**PA1768 (Retropepsin-like aspartic endopeptidase domain-containing protein), Pseudomonas aeruginosa**

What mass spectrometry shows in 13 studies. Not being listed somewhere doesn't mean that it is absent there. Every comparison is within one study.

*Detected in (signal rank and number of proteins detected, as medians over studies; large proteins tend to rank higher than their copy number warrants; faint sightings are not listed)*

* cultured cells (Pseudomonas aeruginosa with Pseudomonas phage WCHPA-P1)  no. 620 of 3400 (1 study)
* cultured cells  no. 640 of 3300 (7 studies, 400 to 1400)
* cultured cells (Pseudomonas aeruginosa with Pseudomonas phage phiKZ)  no. 810 of 3000 (2 studies, 530 to 1100)
* intracellular in epithelial cells (Pseudomonas aeruginosa with Homo sapiens)  no. 1400 of 4200 (1 study)

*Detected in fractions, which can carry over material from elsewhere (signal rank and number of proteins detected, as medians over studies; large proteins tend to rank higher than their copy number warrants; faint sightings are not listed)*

* cultured cells, extracellular vesicles  no. 140 of 1800 (1 study)
* cultured cells, culture medium  no. 140 of 590 (1 study)
* cultured cells, soluble fraction  no. 560 of 2200 (1 study)

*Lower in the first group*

* Pseudomonas aeruginosa clinical isolate LESB58 grown in cation-adjusted Mueller-Hinton broth | carbenicillin (4 h) vs untreated 4 h control | 1.9× (n=4)
* Pseudomonas aeruginosa clinical isolate LESB58 grown in cation-adjusted Mueller-Hinton broth | piperacillin (4 h) vs untreated 4 h control | 1.6× (n=4)

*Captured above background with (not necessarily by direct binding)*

* probe-labelled, biotin-enriched proteins from Pseudomonas aeruginosa PAO1 cells | heme probe IW02 vs DMSO | 2.1× (n=4)